# Hdac11 Histone deacetylase 11 in Rattus norvegicus

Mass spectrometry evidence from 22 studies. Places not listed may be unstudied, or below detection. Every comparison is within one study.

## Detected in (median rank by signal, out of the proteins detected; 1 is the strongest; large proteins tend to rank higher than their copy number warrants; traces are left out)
  cerebellar white matter: rank 1000 of 4900 (1 study)
  brain: rank 2000 of 6100 (2 studies, 1800 to 2300)
  medial prefrontal cortex: rank 1800 of 4500 (1 study)
  cerebellum molecular layer: rank 2100 of 5100 (1 study)
  medial amygdala: rank 2200 of 4500 (1 study)
  nucleus accumbens: rank 2700 of 5900 (2 studies, 1900 to 3600)
  spinal cord: rank 3000 of 6700 (2 studies, 1000 to 4900)
  hippocampus: rank 2700 of 4800 (6 studies, 1400 to 3300)
  trigeminal ganglion: rank 2700 of 4800 (1 study)
  neocortex: rank 2200 of 3300 (1 study)
  cerebral cortex: rank 2500 of 3900 (1 study)
  neurointermediate lobe of pituitary: rank 3700 of 7400 (2 studies, 3700 to 3800)
  frontal cortex: rank 3400 of 5800 (2 studies, 3000 to 3800)

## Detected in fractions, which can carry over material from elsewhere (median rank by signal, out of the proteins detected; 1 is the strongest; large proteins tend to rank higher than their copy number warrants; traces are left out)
  brain, synaptic vesicles: rank 240 of 3200 (1 study)

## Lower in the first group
  hippocampus of 8.5-month-old male rats; NHE6 knockout vs wild type: 1.3× (n=7)

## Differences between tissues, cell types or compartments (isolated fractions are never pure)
  Rattus norvegicus brain; synaptic vesicle fraction vs synaptosome fraction: 23× higher (n=3)